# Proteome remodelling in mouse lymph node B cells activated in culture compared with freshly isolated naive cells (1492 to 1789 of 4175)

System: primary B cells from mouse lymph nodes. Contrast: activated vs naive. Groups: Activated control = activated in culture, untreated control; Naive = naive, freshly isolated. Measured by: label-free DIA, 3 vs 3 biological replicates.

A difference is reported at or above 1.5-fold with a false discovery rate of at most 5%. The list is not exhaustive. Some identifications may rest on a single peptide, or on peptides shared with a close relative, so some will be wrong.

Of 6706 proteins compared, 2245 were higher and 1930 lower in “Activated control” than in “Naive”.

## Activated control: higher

| gene name | fold change |
| --- | --- |
| Itgb1 | 3.9× |
| Nktr | 3.9× |
| Pms2 | 3.9× |
| Ampd2 | 3.9× |
| Tprn | 3.9× |
| Cdkal1 | 3.9× |
| Nampt | 3.8× |
| Q9CWB7 | 3.8× |
| Stau1 | 3.8× |
| Smc2 | 3.8× |
| Eif1 | 3.8× |
| Caprin1 | 3.8× |
| Plxnc1 | 3.8× |
| Rpl35a | 3.8× |
| Rexo1 | 3.8× |
| Eif5b | 3.8× |
| Tmem41b | 3.8× |
| Bop1 | 3.8× |
| Lig1 | 3.8× |
| Rpsa | 3.8× |
| Atpaf2 | 3.8× |
| Tcf12 | 3.8× |
| Rlim | 3.8× |
| Nol11 | 3.8× |
| Q5EBG8 | 3.7× |
| Ino80e | 3.7× |
| Mrto4 | 3.7× |
| Reep3 | 3.7× |
| Mrpl57 | 3.7× |
| Taf1c | 3.7× |
| Sdf2l1 | 3.7× |
| Gfm1 | 3.7× |
| Iars1 | 3.7× |
| Colgalt1 | 3.7× |
| Eif4g1 | 3.7× |
| Atf7 | 3.7× |
| Polr1g | 3.7× |
| Hat1 | 3.7× |
| Noc2l | 3.7× |
| Tmem243 | 3.7× |
| Psmf1 | 3.7× |
| Polr2d | 3.7× |
| Mrpl3 | 3.7× |
| Canx | 3.7× |
| Impdh1 | 3.6× |
| Gemin4 | 3.6× |
| Cebpz | 3.6× |
| Eral1 | 3.6× |
| Riok3 | 3.6× |
| Pdcd11 | 3.6× |
| Utp6 | 3.6× |
| Mafg | 3.6× |
| Nars1 | 3.6× |
| Proser1 | 3.6× |
| Ifrd2 | 3.6× |
| Aars1 | 3.6× |
| Rpl31 | 3.6× |
| Nol6 | 3.6× |
| Tpt1 | 3.6× |
| Mterf3 | 3.6× |
| Aph1a | 3.6× |
| Fam98a | 3.6× |
| Gusb | 3.6× |
| Riok1 | 3.6× |
| Tspo | 3.6× |
| Slc7a6os | 3.6× |
| Imp3 | 3.6× |
| Ccs | 3.6× |
| Atxn2 | 3.5× |
| Hsd17b7 | 3.5× |
| Rpl9 | 3.5× |
| Ube2j2 | 3.5× |
| Trub1 | 3.5× |
| Mybbp1a | 3.5× |
| Ddx21 | 3.5× |
| Gpcpd1 | 3.5× |
| Traf1 | 3.5× |
| Ogfod3 | 3.5× |
| Rab11fip1 | 3.5× |
| Mrps10 | 3.5× |
| Rps8 | 3.5× |
| Zc3h10 | 3.5× |
| Dnajc21 | 3.5× |
| Eif3i | 3.5× |
| Eif3g | 3.5× |
| Psmb6 | 3.5× |
| Npc2 | 3.5× |
| Ormdl2 | 3.5× |
| Wdr12 | 3.4× |
| Eif4a1 | 3.4× |
| Diaph2 | 3.4× |
| Pdap1 | 3.4× |
| Eif3b | 3.4× |
| Itgav | 3.4× |
| Nmd3 | 3.4× |
| Prim1 | 3.4× |
| Tmem39b | 3.4× |
| Shkbp1 | 3.4× |
| Higd1a | 3.4× |
| Fxr1 | 3.4× |
| Ube2a | 3.4× |
| Bms1 | 3.4× |
| Polrmt | 3.4× |
| Ddx49 | 3.4× |
| Rrp1 | 3.4× |
| Timm9 | 3.4× |
| Gnl3l | 3.4× |
| Tbl3 | 3.4× |
| Wdr75 | 3.4× |
| Spen | 3.4× |
| Trim27 | 3.4× |
| Isyna1 | 3.4× |
| Chchd4 | 3.4× |
| Rftn1 | 3.4× |
| Ss18 | 3.4× |
| Ybx1 | 3.4× |
| Ogfod1 | 3.4× |
| Rrp12 | 3.4× |
| B4galt1 | 3.4× |
| Ddx10 | 3.3× |
| Aacs | 3.3× |
| Tgs1 | 3.3× |
| Rnf126 | 3.3× |
| Rps15a | 3.3× |
| Dcakd | 3.3× |
| Thumpd3 | 3.3× |
| Iqcb1 | 3.3× |
| Ppa1 | 3.3× |
| Psen1 | 3.3× |
| Bpnt2 | 3.3× |
| Eif2b2 | 3.3× |
| Rrs1 | 3.3× |
| Utp3 | 3.3× |
| Rps19 | 3.3× |
| Ythdf1 | 3.3× |
| Rap2c | 3.3× |
| Xrcc4 | 3.3× |
| Rbm19 | 3.3× |
| Cetn3 | 3.3× |
| Fam204a | 3.3× |
| Trip10 | 3.3× |
| Tti1 | 3.3× |
| Rps6kb1 | 3.3× |
| Ell | 3.3× |
| Rpl7a | 3.3× |
| Rpl32 | 3.3× |

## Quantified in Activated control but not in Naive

| gene | replicates detected |
| --- | --- |
| Znf12 | 3/3 |
| Nlrc5 | 3/3 |
| Fastkd1 | 3/3 |
| Tmub2 | 3/3 |
| Fbxw7 | 3/3 |
| Tnrc6c | 3/3 |

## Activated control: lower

| gene name | fold change |
| --- | --- |
| Ccsap | 3.3× |
| Mtres1 | 3.3× |
| Maz | 3.3× |
| Tk2 | 3.3× |
| Lxn | 3.3× |
| Tpm2 | 3.3× |
| Hmgn1 | 3.3× |
| Cobll1 | 3.3× |
| Daxx | 3.2× |
| Prr12 | 3.2× |
| Ferry3 | 3.2× |
| Arhgef11 | 3.2× |
| Mrs2 | 3.2× |
| Anxa2 | 3.2× |
| Cd19 | 3.2× |
| Oasl1 | 3.2× |
| Arhgap45 | 3.2× |
| Smpd2 | 3.2× |
| Lyn | 3.2× |
| Bckdha | 3.2× |
| Cmpk2 | 3.2× |
| Crocc | 3.2× |
| Map4k4 | 3.2× |
| Rapgef1 | 3.2× |
| Il21r | 3.2× |
| Themis2 | 3.2× |
| Rere | 3.2× |
| Prkd2 | 3.2× |
| Tnfaip8l2 | 3.2× |
| Fech | 3.2× |
| Rab33b | 3.2× |
| Sri | 3.2× |
| Gimap4 | 3.2× |
| Map3k1 | 3.2× |
| Cmah | 3.2× |
| Ipo13 | 3.2× |
| Slc28a2 | 3.2× |
| Krit1 | 3.2× |
| Fyco1 | 3.2× |
| Bphl | 3.2× |
| Osbpl5 | 3.2× |
| Ifi203 | 3.2× |
| Tespa1 | 3.1× |
| Pgap1 | 3.1× |
| Arhgap12 | 3.1× |
| Zfpl1 | 3.1× |
| Ech1 | 3.1× |
| Arhgap15 | 3.1× |
| Ptpn12 | 3.1× |
| Aida | 3.1× |
| Poll | 3.1× |
| Heca | 3.1× |
| Q91V76 | 3.1× |
| Uvssa | 3.1× |
| Clcn7 | 3.1× |
| Aldh2 | 3.1× |
| Banp | 3.1× |
| Lrch4 | 3.1× |
| Mtnd4 | 3.1× |
| Setd1b | 3.1× |
| Poc5 | 3.1× |
| Ifi204 | 3.1× |
| Ing1 | 3.1× |
| Lgals1 | 3.1× |
| Cep120 | 3.1× |
| Cd36 | 3.1× |
| Cr2 | 3.1× |
| Ikzf3 | 3× |
| Esyt2 | 3× |
| Usp11 | 3× |
| Enpp1 | 3× |
| Ivd | 3× |
| Tut4 | 3× |
| Gimap7 | 3× |
| Crat | 3× |
| Celf2 | 3× |
| Elmo2 | 3× |
| Map3k3 | 3× |
| Hmces | 3× |
| Hexb | 3× |
| Mettl14 | 3× |
| Slc25a53 | 3× |
| Serpinb1a | 3× |
| Snrnp27 | 3× |
| Stk11ip | 3× |
| Tom1l2 | 3× |
| Padi2 | 3× |
| Pon2 | 3× |
| Acsf3 | 3× |
| Fmo5 | 3× |
| Pip4k2b | 3× |
| Opa3 | 3× |
| Klf16 | 3× |
| Lmna | 3× |
| Suox | 3× |
| Tgm2 | 3× |
| Pfn2 | 3× |
| Tmem245 | 3× |
| Sdr39u1 | 3× |
| Vezf1 | 3× |
| F8a1 | 3× |
| Fcgrt | 3× |
| Hsd17b8 | 3× |
| B3gat3 | 3× |
| Aff1 | 3× |
| Hmgb2 | 3× |
| Aldh3a2 | 2.9× |
| Usp12 | 2.9× |
| Il16 | 2.9× |
| Bpnt1 | 2.9× |
| Cybb | 2.9× |
| Bcdin3d | 2.9× |
| Rhof | 2.9× |
| Rbsn | 2.9× |
| Slc39a7 | 2.9× |
| Acss1 | 2.9× |
| Vwa5a | 2.9× |
| Acd | 2.9× |
| Sh3bp1 | 2.9× |
| Hsdl1 | 2.9× |
| Arhgap4 | 2.9× |
| Hnrnph2 | 2.9× |
| Siglec10 | 2.9× |
| Ifi35 | 2.9× |
| Dffb | 2.9× |
| Kyat1 | 2.9× |
| Haus3 | 2.9× |
| Evl | 2.9× |
| Spg7 | 2.9× |
| N4bp2 | 2.9× |
| Iah1 | 2.9× |
| Sap30 | 2.9× |
| Ttc7a | 2.9× |
| Pank2 | 2.9× |
| Tomm40l | 2.9× |
| Dhrs1 | 2.9× |
| B3GNT2 | 2.9× |
| Trim21 | 2.8× |
| Sfxn2 | 2.8× |
| Lmbrd1 | 2.8× |
| H4c1 | 2.8× |
| Ahnak | 2.8× |
| Myh4 | 2.8× |
| Bmp2k | 2.8× |
| Myl1 | 2.8× |
| Rfx1 | 2.8× |